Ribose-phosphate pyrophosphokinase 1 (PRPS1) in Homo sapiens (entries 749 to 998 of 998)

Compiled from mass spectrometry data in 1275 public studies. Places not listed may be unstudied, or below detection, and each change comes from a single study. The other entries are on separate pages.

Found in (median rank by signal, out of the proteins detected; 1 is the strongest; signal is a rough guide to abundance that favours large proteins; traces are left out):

fibroblasts (Homo sapiens with Murine respirovirus) | #4700 of 7300 (1 study)
N/TERT-1 keratinocytes | #4700 of 6900 (1 study)

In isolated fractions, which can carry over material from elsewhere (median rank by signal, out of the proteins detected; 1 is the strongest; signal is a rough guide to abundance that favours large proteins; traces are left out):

red blood cells, membranes | #71 of 1100 (1 study)
myoblasts, membranes | #180 of 3000 (1 study)
endometrial tumor, extracellular vesicles | #120 of 900 (1 study)
HEK293F cells, cytoplasm | #320 of 5700 (1 study)
Expi293F cells, extracellular vesicles | #240 of 2900 (1 study)
HEK293 cells, cytosol | #290 of 3500 (1 study)
iPSC-derived cortical neurons, insoluble fraction | #340 of 3200 (1 study)
L363 cells, cell surface | #350 of 3000 (1 study)
MCF7 cells, extracellular vesicles | #340 of 2600 (1 study)
LAPC-4 cells, extracellular vesicles | #500 of 5600 (1 study)
retina, lysis buffer extract | #450 of 4400 (1 study)
T128 cells, cell surface | #360 of 2800 (1 study)
vascular smooth muscle cells, extracellular vesicles | #460 of 3900 (1 study)
HEK293T cells, culture medium | #290 of 1600 (1 study)
liver, microsomes | #480 of 3800 (1 study)
spinal cord, synaptoneurosomes | #600 of 5500 (1 study)
cerebral cortex, microvessels | #650 of 6100 (1 study)
U937 cells, culture medium | #390 of 2100 (1 study)
PANC-1 cells, extracellular vesicles | #430 of 2500 (1 study)
hemodialysis filter membrane eluate, eluate | #270 of 1000 (1 study)
apoptotic bodies, extracellular vesicles | #410 of 2200 (1 study)
MDA-MB-231 cells, cytosol | #570 of 4200 (1 study)
BJ fibroblasts, protein aggregates | #340 of 1500 (1 study)
MHCCLM3 cells, extracellular vesicles | #340 of 1500 (1 study)
BEL-1 cells, cell surface | #440 of 2300 (1 study)
breast adipose tissue, extracellular vesicles | #440 of 2300 (1 study)
HEK293 cells, culture medium | #460 of 2500 (1 study)
fibroblasts, mitochondria | #450 of 2300 (1 study)
LNCaP cells, extracellular vesicles | #580 of 3800 (1 study)
white matter, extracellular vesicles | #560 of 3500 (1 study)
fetal cortex cerebroids, cellular CHAPS-soluble fraction | #510 of 2700 (1 study)
NGP cells, plasma membrane | #730 of 5500 (1 study)
AMO-1 cells, cell surface | #490 of 2400 (2 studies, 350 to 630)
HEK293F cells, cytosol | #540 of 2900 (1 study)
HEK293T cells, FUS droplets | #500 of 2400 (1 study)
PC-3 cells, extracellular vesicles | #650 of 3600 (1 study)
brain microvascular endothelial cells, extracellular vesicles | #590 of 2900 (1 study)
MHCC97L cells, extracellular vesicles | #430 of 1500 (1 study)
HCT116 cells, extracellular vesicles | #510 of 1800 (1 study)
HEK293T cells, mitochondria | #640 of 2800 (1 study)
blood plasma, depleted of abundant proteins | #580 of 2200 (1 study)
ARH-77 cells, cell surface | #630 of 2500 (1 study)
Jurkat cells, extracellular vesicles | #810 of 4100 (2 studies, 510 to 1100)
MDA-MB-231 cells, sheddome supernatant | #580 of 2100 (1 study)
NCCIT cells, membranes | #790 of 3400 (1 study)
engineered vascular tissue, ECM-enriched extract (guanidine) | #1200 of 7800 (1 study)
retina, RIPA buffer extract | #920 of 4600 (1 study)
angular gyrus, Sarkosyl-soluble fraction | #900 of 4000 (1 study)
Kelly cells, plasma membrane | #820 of 3400 (1 study)
kidney organoids, cellular fraction | #940 of 4100 (1 study)
IMR-90 cells, soluble fraction | #1300 of 7100 (1 study)
BLaER1 cells, chromatin | #1100 of 4800 (1 study)
naive pluripotent stem cells, chromatin | #1200 of 5600 (1 study)
fibroblasts, cytosol | #1200 of 6100 (1 study)
PNT2 cells, membranes | #860 of 3000 (1 study)
HEK293 cells, mitochondria | #930 of 3400 (3 studies, 360 to 1600)
SU-DHL-5 cells, chromatin | #930 of 3400 (1 study)
neuroblastoma xenograft, plasma membrane | #1000 of 4300 (1 study)
Huh7 cells, cytoplasm | #1200 of 5700 (1 study)
foreskin fibroblasts, cytoplasm | #1200 of 5900 (1 study)
HEK293T cells, extracellular vesicles | #1100 of 4200 (1 study)
brain white matter, myelin | #1100 of 4600 (1 study)
KBM-7 cells, chromatin | #950 of 3200 (1 study)
kidney organoids, extracellular matrix | #1000 of 3500 (1 study)
HEK293 cells, nucleoplasm | #1000 of 3700 (2 studies, 970 to 1100)
engineered vascular tissue, soluble extract | #1600 of 8100 (1 study)
RPE1 cells, chromatin | #1200 of 4600 (1 study)
NB-EBC1 cells, plasma membrane | #1300 of 5000 (1 study)
fibroblasts, cytosol (Homo sapiens with Murine respirovirus) | #1400 of 5900 (1 study)
hippocampus, lysis buffer extract | #1200 of 4300 (1 study)
IMR-90 cells, insoluble fraction | #1600 of 7300 (1 study)
HEK293 cells, soluble fraction | #1300 of 4300 (1 study)
A549 cells, late endosomes (Homo sapiens with Influenza A virus) | #1600 of 7200 (1 study)
cerebral cortex, synaptoneurosomes | #1400 of 5400 (1 study)
HEK293T cells, microsomes | #1500 of 5600 (1 study)
A549 cells, early endosomes (Homo sapiens with Influenza A virus) | #1900 of 7400 (1 study)

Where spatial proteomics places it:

cytosol | NCI-H1568 cells, U2OS cells, HEK293 cells, THP-1 cells, iNeurons
proteasome | iPSC-CMs, A549 cells

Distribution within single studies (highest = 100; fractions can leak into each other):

hCMEC/D3 cells crude membranes 100, HBMEC/ciB cells plasma membrane 66, HBMEC/ciB cells crude membranes 54, hCMEC/D3 cells plasma membrane 40
BT-549 cells 100, HCC1954 cells 77, HCC70 cells 74, SK-BR-3 cells 69, down to LCC2 cells 47
BT-20 cells 100, HCC38 cells 35, HCC1419 cells 33, CAL-51 cells 29, down to HCC1143 cells 16
induced pluripotent stem cells 100, neural progenitor cells 38, cortical neurons 34
foreskin fibroblasts 100, induced pluripotent stem cells 55, embryoid bodies 50
ACHN cells 100, Caki-1 cells 95, A-498 cells 71, Caki-2 cells 52, down to ECRF24 cells 35
BEL-1 cells cell surface 100, EBV B lymphoblastoid cells cell surface 37, KOPN-8 cells cell surface 33, RS4;11 cells cell surface 30, down to SUP-B15 cells cell surface 16
HL-60 cells 100, ML-2 cells 81, SIG-M5 cells 78, U-937 cells 74, down to THP-1 cells 37
SK-MEL-1 cells 100, SK-MEL-3 cells 77, G-361 cells 76, A375 cells 73, down to RPMI-7951 cells 39
COR-L24 cells 100, TT cells 58, KYSE-270 cells 36, SU.86.86 cells 9
MIA PaCa-2 cells 100, Hs 766T cells 50, PL45 cells 45, AsPC-1 cells 35
embryonic stem cells 100, 2102Ep cells 55, foreskin fibroblasts 17
PNT2 cells membranes 100, SK-BR-3 cells membranes 51
induced pluripotent stem cells 100, iPSC-derived endothelial cells 22, HUVEC 6
HEK293T cells 100, Jurkat cells 84, SK-N-AS cells 40, CAL-33 cells 32
stromal vascular fraction 100, white adipose tissue 97, adipocytes 30
HEK293T cells 100, RPE1 cells 70, HCT116 cells 51, U2OS cells 27
HLE cells 100, SNU-182 cells 33, HLF cells 30, PH5CH hepatocytes 21, down to HuH-6 cells 6
NCI-H1975 cells 100, Jurkat cells 45, BLM cells 45, K562 cells 44, down to MCF7 cells 18
PANC-1 cells 100, Panc 10.05 cells 87, HPAC cells 69, MIA PaCa-2 cells 48, down to SW1990 cells 38
Jurkat cells 100, HEK293 cells 69, GAMG cells 67, RKO cells 60, down to LNCaP cells 19
HLE cells 100, PH5CM-LTb1 cells 37, SNU-182 cells 33, HLF cells 30, down to Huh-6 cells 6
PANC-1 cells 100, PANC-1 and stellate cell co-culture 72, pancreatic stellate cells 35
PANC-1 cells 100, PANC-1 and stellate cell co-culture 87, pancreatic stellate cells 44
SK-OV-3 cells 100, JHOC-5 cells 88, A2780 cells 37, IGROV1 cells 36, down to NIH:OVCAR-3 cells 14
red blood cells 100, reticulocytes 76, bone marrow reticulocytes 29
gastric tumor tissue immune cells 100, gastric tumor stroma 56, gastric tumor tissue 41
fractions of neural stem cells: cytosol 100, whole 85, nucleus 17
K562 cells 100, MOLM-16 cells 52, NOMO-1 cells 33
BT-549 cells 100, MDA-MB-231 cells 57, MCF10A cells 32
fractions of HEK293T cells: whole 100, microsomes 68, SEC61b-positive ER membrane vesicles 23
fractions of MDA-MB-231 cells: motile vesicles 100, blebbisomes 90, small extracellular vesicles 72, large extracellular vesicles 29

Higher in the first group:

BT-549 triple-negative breast cancer cells vs non-tumorigenic MCF-10A cells [human BT-549 breast cancer cells vs human MCF-10A breast epithelial cells]: 3.2x (n=9)
SARS-CoV-2 infection (24 h) vs mock [human Calu-3 cells]: 2.1x (n=3)
cortical organoids (IDMA medium) vs undifferentiated iPSCs [10-week cortical organoids differentiated from human induced pluripotent stem cells vs human induced pluripotent stem cells (UCLiOO017-A-1 line)]: 1.9x (n=3)
cortical organoids (BrainPhys medium) vs undifferentiated iPSCs [10-week cortical organoids differentiated from human induced pluripotent stem cells vs human induced pluripotent stem cells (UCLiOO017-A-1 line)]: 1.6x (n=3)
cysteine-free medium vs complete medium (24 h) [human HEK293T cells]: 1.5x (n=4)
MG132 vs DMSO in cysteine-free medium [human HEK293T cells]: 2.5x (n=4)
ionizing radiation-induced senescence vs proliferating cells [human hTERT RPE-1 retinal pigment epithelial cells]: 3.2x (n=4)
day 1 vs day 0 of neuronal differentiation [H9 human embryonic stem cells differentiating into induced neurons by NGN2 induction]: 2.2x (n=2)
day 2 vs day 0 of neuronal differentiation [H9 human embryonic stem cells differentiating into induced neurons by NGN2 induction]: 2.2x (n=2)
JC polyomavirus infection (day 21) vs mock infection [small extracellular vesicles from the supernatant of human iPSC-derived astrocytes]: 1.6x (n=4)
pro-fibrotic conditions (no bFGF, higher seeding density) vs control (bFGF) [decellularized extracellular matrix deposited by iPSC-derived cardiac fibroblasts]: 1.7x (n=3)
IL-4 (48 h) vs untreated [macrophages differentiated from human induced pluripotent stem cells]: 1.7x (n=3)
day 1 vs day 0 of doxycycline-induced NGN3 differentiation [human NGN3-inducible iPSC-derived neurons (NGN3m line) differentiated in culture]: 1.6x (n=3)
ATP6V1E1 knockdown vs non-targeting control [lysosomes isolated by Lyso-IP from human K562 CRISPRi cells (total lysosomal extract)]: 1.6x (n=3)
imatinib-resistant ImR vs parental K562, both drug-free [human K562 chronic myeloid leukemia cells and their imatinib-resistant derivative ImR]: 1.6x (n=4)
hepatocellular carcinoma vs intrahepatic cholangiocarcinoma on normal liver [fresh-frozen tumour tissue from patients with liver or bile duct cancers]: 3.4x (n=6)
LNCaP prostate cancer cells vs benign RWPE-1 cells, both in MEM [human LNCaP prostate cancer cells vs human RWPE-1 benign prostate epithelial cells]: 2.8x (n=3)
fibrotic uninvolved airways vs non-fibrotic control airways [airway cells laser-microdissected from human lung tissue sections]: 1.6x (n=6)
fibrotic honeycomb airways vs non-fibrotic control airways [airway cells laser-microdissected from human lung tissue sections]: 1.7x (n=6)
co-culture with neural progenitor cells vs spheroids alone [human MCF-7 breast cancer cells FACS-sorted from 3D spheroids]: 1.4x (n=4)
long-term estrogen-deprived (LTED) vs parental, both serum-starved and unstimulated [human MCF7 breast cancer cells]: 1.8x (n=3)
tamoxifen-resistant (TAMR) vs parental, both serum-starved and unstimulated [human MCF7 breast cancer cells]: 3.1x (n=3)
tamoxifen-resistant (TAMR) cells with 4-hydroxytamoxifen vs parental cells in normal medium [human MCF7 breast cancer cells]: 3.9x (n=3)
MDA-MB-231 triple-negative breast cancer cells vs non-tumorigenic MCF-10A cells [human MDA-MB-231 breast cancer cells vs human MCF-10A breast epithelial cells]: 1.7x (n=9)
IFN-γ (48 h) vs no IFN-γ, both with negative control siRNA [human NCI-H1944 lung adenocarcinoma cells]: 1.3x (n=3)
day 21 neural stem cells vs day 0 iPSCs [3D neural stem cell spheroids derived from human SBAD2 iPSCs by neural induction vs human SBAD2 induced pluripotent stem cells]: 1.8x (n=5)
STAU1 knockdown vs control [human RD embryonal rhabdomyosarcoma cells]: 1.5x (n=3)
palbociclib 6 days vs 2 days [human RPE1 cells arrested in G1 with palbociclib]: 1.7x (n=3)
palbociclib alone (enlarged) vs palbociclib plus Torin1 for 6 days [human RPE1 cells arrested in G1 with palbociclib]: 3.4x (n=3)
enlarged cells vs contact-inhibited cells, both in palbociclib for 6 days [human RPE1 cells arrested in G1 with palbociclib]: 2.3x (n=3)
formic acid vs water resuspension of the pellet [proteinase K-resistant amyloid-enriched pellet from human RT4 bladder cancer cells]: 9.1x (n=3)
2 days after wounding vs 1 day after wounding [full-thickness skin biopsies from leg wounds of healthy older adults]: 1.5x (n=14)
7 days after wounding vs 1 day after wounding [full-thickness skin biopsies from leg wounds of healthy older adults]: 1.6x (n=14)
periprosthetic joint infection vs non-infectious arthroplasty failure [sonicate fluid from arthroplasty components removed at revision surgery from people]: 1.9x (n=24)
semantic dementia vs non-demented controls [laser-microdissected grey matter of temporal cortex from human post-mortem brain]: 1.9x (n=22)
PMA-differentiated M0 macrophages vs undifferentiated THP-1 monocytes [PMA-differentiated human THP-1 macrophages vs human THP-1 cells]: 2x (n=3)
c-Myc transformed vs immortalized parent line [human TIG-3 diploid fibroblasts and lines derived from them]: 2.3x (n=4)
reconditioning with whole blood vs decellularized [tissue-engineered human veins]: 2.5x (n=15)

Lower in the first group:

term vs second trimester gestation [extracellular vesicles isolated from human amniotic fluid]: 2x (n=6)
EBV infection (2 days) vs uninfected [primary B cells isolated from human peripheral blood and cultured]: 1.4x (n=3)
EBV infection (4 days) vs uninfected [primary B cells isolated from human peripheral blood and cultured]: 1.5x (n=3)
EBV infection (7 days) vs uninfected [primary B cells isolated from human peripheral blood and cultured]: 1.6x (n=3)
EBV infection (14 days) vs uninfected [primary B cells isolated from human peripheral blood and cultured]: 1.9x (n=3)
EBV infection (28 days) vs uninfected [primary B cells isolated from human peripheral blood and cultured]: 1.8x (n=3)
bone marrow (immature) reticulocytes vs circulating reticulocytes [human bone marrow reticulocytes vs human circulating reticulocytes isolated from peripheral blood]: 2.8x (n=4)
doxycycline-induced EWSR1-FLI1 knockdown vs untreated [human CHLA-10 Ewing sarcoma cells with doxycycline-inducible EWSR1-FLI1 shRNA]: 1.5x (n=3)
conversion into adipocyte-like cells vs non-converted fibroblasts [normal human dermal fibroblasts cultured in vitro]: 3.5x (n=6)
doxycycline-induced EWSR1-FLI1 knockdown vs untreated [human EW-22 Ewing sarcoma cells with doxycycline-inducible EWSR1-FLI1 shRNA]: 1.6x (n=3)
neoplastic parenchyma vs histologically healthy acinar parenchyma [microdissected parenchymal regions of pancreas from pancreatic ductal adenocarcinoma patients]: 1.5x (n=9)
invasive carcinoma vs FOXJ1-negative epithelium [laser-microdissected epithelial cells from human fallopian tube lesions and high-grade serous carcinoma]: 2.1x (n=6)
day 12 of hepatogenic differentiation vs day 0 undifferentiated [human induced pluripotent stem cells undergoing hepatogenic differentiation]: 3.3x (n=4)
day 12 of HC3X differentiation vs day 0 undifferentiated [human induced pluripotent stem cells undergoing hepatogenic differentiation]: 4x (n=4)
day 20 of HC3X differentiation vs day 0 undifferentiated [human induced pluripotent stem cells undergoing hepatogenic differentiation]: 3.6x (n=4)
MG132 (from 2 h after infection) vs no MG132, in vaccinia virus infection at 12 h [human HFFF-TERT fibroblasts]: 1.4x (n=3)
narciclasine (24 h) vs DMSO [human HMC3 microglial cells]: 1.8x (n=3)
Torin2 (24 h) vs DMSO [human HMC3 microglial cells]: 1.6x (n=3)
induced hepatocytes vs iPSCs, both control [induced hepatocytes differentiated from human iPSCs in culture vs human induced pluripotent stem cells]: 2.8x (n=5)
iPSC-derived endothelial cells (day 21) vs undifferentiated iPSCs [human iPSC-derived endothelial cells vs human induced pluripotent stem cells]: 4.4x (n=3)
day 17 of differentiation vs day 0 [human induced pluripotent stem cells differentiated into keratinocytes in culture]: 2.5x (n=5)
IFNγ plus LPS vs IL-4 (48 h) [macrophages differentiated from human induced pluripotent stem cells]: 2.3x (n=3)
day 7 of neuronal differentiation vs undifferentiated iPSCs [human KOLF2.1J iPSCs differentiated into neurons in culture]: 1.5x (n=5)
day 10 of neuronal differentiation vs undifferentiated iPSCs [human KOLF2.1J iPSCs differentiated into neurons in culture]: 1.5x (n=5)
day 4 of differentiation vs day 0 iPSCs [human Ff-I01 iPSCs differentiated into hepatocyte-like cells in 2D culture]: 2x (n=2)
day 7 of differentiation vs day 0 iPSCs [human Ff-I01 iPSCs differentiated into hepatocyte-like cells in 2D culture]: 5.2x (n=3)
day 9 of differentiation vs day 0 iPSCs [human Ff-I01 iPSCs differentiated into hepatocyte-like cells in 2D culture]: 4.7x (n=3)
day 11 of differentiation vs day 0 iPSCs [human Ff-I01 iPSCs differentiated into hepatocyte-like cells in 2D culture]: 5.7x (n=3); this study has 3 more such comparisons
basal-out suspension culture vs Matrigel culture, both in differentiation medium for 6 days [human jejunal enteroids derived from adult stem cells]: 2.1x (n=4)
apical-out suspension culture vs Matrigel culture, both in differentiation medium for 6 days [human jejunal enteroids derived from adult stem cells]: 2.9x (n=4)
hepatocellular carcinoma tumor vs adjacent non-tumor tissue [liver tissue from patients with hepatocellular carcinoma]: 1.7x (n=124)
hepatocellular carcinoma tumor vs adjacent non-tumorous liver [immune cell-depleted cell pellets (tumor, hepatocyte and stromal cells) from liver tissue of patients with hepatocellular carcinoma]: 1.6x (n=29)
severe alcohol-related hepatitis vs healthy liver [RIPA-soluble protein fraction of human liver tissue]: 1.9x (n=11)
alcohol-related cirrhosis vs healthy liver [RIPA-soluble protein fraction of human liver tissue]: 1.6x (n=11)
A-83-01 vs no inhibitor, both with TGFb [human LX2 hepatic stellate cells]: 1.7x (n=3)
day 10 vs day 1 of differentiation, without IGF1 [primary human myotubes differentiated in culture from skeletal muscle myoblasts in serum-free medium]: 1.6x (n=4)
day 10 vs day 1 of differentiation, with IGF1 [primary human myotubes differentiated in culture from skeletal muscle myoblasts in serum-free medium]: 1.8x (n=4)
neural progenitor cells vs pluripotent stem cells [neural progenitor cells differentiated from human induced pluripotent stem cells vs human induced pluripotent stem cells]: 2.6x (n=6)
500 nM brequinar (7 days) vs DMSO [human PaTu-8902 pancreatic cancer cells]: 1.4x (n=3)
FB23-2 (8 µM, 24 h) vs DMSO [patient-derived SU-DIPGXIII diffuse midline glioma cells]: 1.5x (n=3)
TNF plus cycloheximide (24 h) vs before treatment [culture supernatant of human THP-1 cells]: 1.7x (n=4)
BAP1 overexpression vs control [trophoblast organoids derived from human trophoblast stem cells]: 1.6x (n=3)
temozolomide for 6 days vs untreated [human U251 glioblastoma cells under continuous temozolomide treatment]: 2.1x (n=5)
U266 EVs vs MM.1s EVs [extracellular vesicles from human U266 multiple myeloma cells vs extracellular vesicles from human MM.1s multiple myeloma cells]: 2.1x (n=3)
TBXT-inhibiting DARPin D4 vs control DARPin E3_5, both with non-targeting sgRNA [human UM-Chor1 chordoma cells expressing Cas9]: 1.9x (n=3)
TA shRNA knockdown vs no knockdown, both with doxycycline for 9 days [human WaGa Merkel cell carcinoma cells]: 1.7x (n=3)
TA shRNA knockdown vs wild type (10 days) [human WaGa Merkel cell carcinoma cells]: 1.7x (n=3)

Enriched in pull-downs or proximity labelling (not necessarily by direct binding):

RP11-433J24.5 microprotein pull-down vs FLAG control [anti-FLAG pull-downs from human cells expressing FLAG-tagged constructs]: 2x (n=3)
Sid bait pull-down vs resin without bait, untreated cells [Sid-bait resin pull-downs from human cultured cells]: 9.8x (n=3)
Sid bait pull-down vs resin without bait, monensin-treated cells [Sid-bait resin pull-downs from human cultured cells]: quantified only in monensin, Sid (n=3)
PHB2-BirA*-Flag pull-down vs BirA*-Flag alone [streptavidin pull-downs from human cultured cells expressing BirA*-Flag fusions]: 9.7x (n=3)
NDUFA9 pull-down vs mitochondrial-targeted control, empty vector, DMSO [streptavidin pull-downs of mitochondrial fractions from human cultured cells expressing TurboID (BF) fusions]: 2x (n=3)
BirA*-GR pull-down vs BirA* alone, both with dexamethasone [BioID streptavidin pull-downs of BirA*-GR from human Flp-In T-REx 293 cells vs streptavidin pull-downs of BirA* control from human Flp-In T-REx 293 cells]: 7.7x (n=2)
BirA*-GR pull-down vs BirA* alone, both vehicle-treated [BioID streptavidin pull-downs of BirA*-GR from human Flp-In T-REx 293 cells vs streptavidin pull-downs of BirA* control from human Flp-In T-REx 293 cells]: 11x (n=2)
IQGAP3 promoter region 1 DNA pull-down vs control pull-down [biotinylated DNA pull-downs from nuclear extracts of human glioblastoma stem cells]: 9.5x (n=2)
IQGAP3 promoter region 2 DNA pull-down vs control pull-down [biotinylated DNA pull-downs from nuclear extracts of human glioblastoma stem cells]: 9.9x (n=2)
TTC33-EGFP pull-down vs non-tagged control [anti-GFP pull-downs from human HEK293-derived cells]: 2.3x (n=3)
GFP-NRBP1 pull-down vs wild-type cells (no GFP), untreated [anti-GFP pull-downs from human HEK293 cells]: 2.3x (n=5, technical repeats)
Halo-SAP25 1-200 pull-down vs Halo alone [Halo-tag affinity purifications from transiently transfected human 293T cells]: quantified only in SAP25 1-200 (n=2)
FLAG-SCRIB pull-down vs control pull-down [anti-FLAG pull-downs from human HEK293T cells]: 20x (n=9)
StrepII-GIGYF2 pull-down with RNase A vs mock transfection beads [StrepII pull-downs from human HEK293T cells]: 3.7x (n=3)
AKAP2 pull-down vs empty vector pull-down [Strep-Tactin pull-downs from human HEK293T cells]: 22x (n=3)
FLAG-GFP PPP2R1A pull-down vs FLAG-GFP alone [FLAG-GFP tandem affinity purifications from human MCF10A cells]: quantified only in MCF10A PPP2R1A (n=3)
IRF9-TurboID vs TurboID-GFP, both with IFN-α2 for 120 min [streptavidin pull-downs of biotinylated proteins from human MRC-5/hTERT lung fibroblasts expressing TurboID fusions]: 3x (n=3)
STAT1-TurboID vs TurboID-GFP, no IFN-α2 [streptavidin pull-downs of biotinylated proteins from human MRC-5/hTERT lung fibroblasts expressing TurboID fusions]: 2.2x (n=3)
STAT1-TurboID vs TurboID-GFP, both with IFN-α2 for 20 min [streptavidin pull-downs of biotinylated proteins from human MRC-5/hTERT lung fibroblasts expressing TurboID fusions]: 2.2x (n=3)
surface-biotinylated capture vs control capture, hypoxia [streptavidin pull-downs from patient-derived glioblastoma culture U3017MG]: 6.3x (n=3)
endocytosed biotinylated capture vs control capture, hypoxia [streptavidin pull-downs from patient-derived glioblastoma culture U3017MG]: 5.8x (n=3)
Env BioID vs negative control [BioID proximity-labelled proteins from human T-REx HEK293 cells]: 4.5x (n=4)
NS4B BioID vs negative control [BioID proximity-labelled proteins from human T-REx HEK293 cells]: 7.2x (n=4)

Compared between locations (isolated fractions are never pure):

embryonal carcinoma cells vs foreskin fibroblasts [Homo sapiens]: 3x higher (n=3)
primary adipocytes vs stromal vascular fraction [Homo sapiens]: 3.3x lower (n=7)
nucleus vs cytosol, resting cells [Homo sapiens CD4+ T cells]: 2.7x lower (n=3)
membrane/organelle fraction vs cytosol, resting cells [Homo sapiens CD4+ T cells]: 2.4x lower (n=3)
isolated cerebral vessels vs bulk cortical tissue [cortical brain tissue of healthy adult humans]: 2.5x lower (n=4)
nucleus vs cytoplasm in mock-infected cells [Homo sapiens cultured cells]: 7x lower (n=4)
cultured fibroblasts vs cultured keratinocytes [Homo sapiens]: 5.3x higher (n=5)
supermeres vs extracellular vesicle pellet, 3D culture [conditioned medium of human DiFi colorectal cancer cells]: quantified only in EV pellet 3D (n=3)
embryonic stem cells vs foreskin fibroblasts [Homo sapiens]: 5.9x higher (n=3)
fibroblasts vs embryonic stem cells [Homo sapiens]: 2x higher (n=3)
fibroblasts vs iPSCs [Homo sapiens]: 1.8x higher (n=3)
plasma membrane vs crude membrane in hCMEC/D3 cells [Homo sapiens hCMEC/D3 cells]: 2.5x lower (n=3)
nuclear fraction vs cytoplasmic fraction [Homo sapiens HEK293F cells]: 13x lower (n=4)
microsomes vs cell lysate [human HEK293T cells expressing cleavable epitope-tagged SEC61b]: 1.4x lower (n=3)
HepG2 cells vs PH5CH hepatocytes [Homo sapiens]: 2.6x lower (n=3)
HLE cells vs PH5CH hepatocytes [Homo sapiens]: 3.5x higher (n=3)
Huh-7 Lunet hepatoma cells vs HEK293 cells [Homo sapiens]: 2.6x lower (n=4)
HUVECs vs iPSCs [Homo sapiens]: 14x lower (n=3)
hiPS cells vs HEK293 cells, both carrying inducible KRAB-dCas9 [Homo sapiens]: 1.8x lower (n=3)
neurites vs somata, wild-type ZNF804A [Homo sapiens iPSC-derived cortical neurons]: 2.3x higher (n=5)
KURAMOCHI vs OVSAHO cells [Homo sapiens]: 1.6x lower (n=6)
liver sinusoidal endothelial cells vs hepatocytes [Homo sapiens]: 2.6x lower (n=3)
MCF-7 vs HEK293 cells [Homo sapiens]: 2.3x lower (n=3)
monocytes vs CD8+ T cells [Homo sapiens]: 2.4x lower (n=4)
nucleus vs whole cell input [human neural stem cells]: 4.4x lower (n=4)
nucleus vs cytosol [human neural stem cells]: 5.6x lower (n=4)
islets vs exocrine tissue, non-pregnant [Homo sapiens]: 2.6x higher (n=6)
large EVs vs small EVs, both from non-demented controls [Homo sapiens prefrontal cortex]: 4.4x lower (n=3, technical repeats)
type 2 vs type 1 fibres, before training [Homo sapiens]: 1.7x higher (n=5)
visceral vs subcutaneous adipose tissue [Homo sapiens]: 1.6x lower (n=32)